EGK_08894, Beta-2-glycoprotein 1 in Macaca mulatta

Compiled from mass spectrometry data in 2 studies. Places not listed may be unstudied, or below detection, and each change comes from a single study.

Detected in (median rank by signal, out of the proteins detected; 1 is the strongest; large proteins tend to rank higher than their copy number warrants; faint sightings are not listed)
  femoral vein; #230 of 3300 (1 study)
  carotid artery; #360 of 4500 (1 study)
  uterus; #400 of 4800 (1 study)
  femoral artery; #360 of 3500 (1 study)
  thyroid gland; #440 of 5000 (1 study)
  ovary; #470 of 4400 (1 study)
  facial skin; #590 of 3400 (1 study)
  stomach; #920 of 6600 (1 study)
  fallopian tube; #1000 of 6400 (1 study)
  liver; #1000 of 4900 (1 study)
  pituitary gland; #1500 of 7200 (1 study)
  spleen; #1400 of 6400 (1 study)
  heart; #1000 of 3300 (1 study)
  duodenum; #1500 of 5900 (1 study)
  thymus; #1900 of 6800 (1 study)
  adrenal gland; #1900 of 7100 (1 study)
  pancreas; #2000 of 5300 (1 study)
  hypothalamus; #3700 of 6100 (1 study)

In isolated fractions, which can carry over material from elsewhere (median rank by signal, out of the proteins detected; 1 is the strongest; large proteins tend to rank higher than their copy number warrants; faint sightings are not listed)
  blood plasma, depleted of abundant proteins; #18 of 300 (1 study)